LOC100802039 (5-methyltetrahydropteroyltriglutamate--homocysteine S-methyltransferase) in Glycine max [A0A0R4J5Z8]

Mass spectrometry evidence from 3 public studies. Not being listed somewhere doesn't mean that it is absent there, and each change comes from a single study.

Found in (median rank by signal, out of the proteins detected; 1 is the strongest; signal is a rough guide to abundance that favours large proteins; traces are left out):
seed [#73 of 3500 (1 study)]
alternative protein food [#100 of 4300 (1 study)]
leaf [#730 of 1900 (1 study)]